CELE_F55B11.4 – UPAR/Ly6 domain-containing protein in Caenorhabditis elegans

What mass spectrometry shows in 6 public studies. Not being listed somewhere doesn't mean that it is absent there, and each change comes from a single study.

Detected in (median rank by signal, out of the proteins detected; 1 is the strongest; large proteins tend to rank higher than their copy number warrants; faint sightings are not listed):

  adult worm: rank 470 of 1900 (1 study)
  whole animal: rank 1500 of 2200 (1 study)
  whole organism: rank 2700 of 5300 (1 study)
  whole body: rank 2700 of 4900 (2 studies, 2600 to 2800)

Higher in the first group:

  single whole adult Caenorhabditis elegans worms | adult day 10 vs adult day 1 | 9.2× (n=10)
  single whole adult Caenorhabditis elegans worms | adult day 5 vs adult day 1 | 8.5× (n=11)
  whole L1 larvae of Caenorhabditis elegans (wild type N2) | UV-B (60 mJ/cm2, 6 h) vs mock treatment | 2× (n=5)
  whole adult C. elegans worms | day 15 vs day 1 of adulthood, wild type | 2.7× (n=4)

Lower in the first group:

  whole adult Caenorhabditis elegans worms fed E. coli HT115 | ncl-1 RNAi vs control RNAi at adult day 6 | 1.5× (n=5)